== Pseudomonas aeruginosa mltG – Endolytic murein transglycosylase ==

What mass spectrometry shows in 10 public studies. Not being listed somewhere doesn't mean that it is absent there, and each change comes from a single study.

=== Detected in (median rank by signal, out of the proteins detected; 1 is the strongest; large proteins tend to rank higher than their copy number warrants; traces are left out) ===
- cultured cells (Pseudomonas aeruginosa with Pseudomonas phage WCHPA-P1); #1100 of 3400 (1 study)
- cultured cells; #1400 of 3800 (7 studies, 1000 to 2500)
- cultured cells (Pseudomonas aeruginosa with Pseudomonas phage phiKZ); #1400 of 3000 (2 studies, 1100 to 1700)

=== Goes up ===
- carbenicillin (4 h) vs untreated 4 h control [Pseudomonas aeruginosa clinical isolate LESB58 grown in cation-adjusted Mueller-Hinton broth]: 4.3-fold (n=4)
- nutrient-replete growth vs 48 h nitrogen starvation [Pseudomonas aeruginosa UCBPP-PA14 cells in MOPS minimal medium]: 2.1-fold (n=4)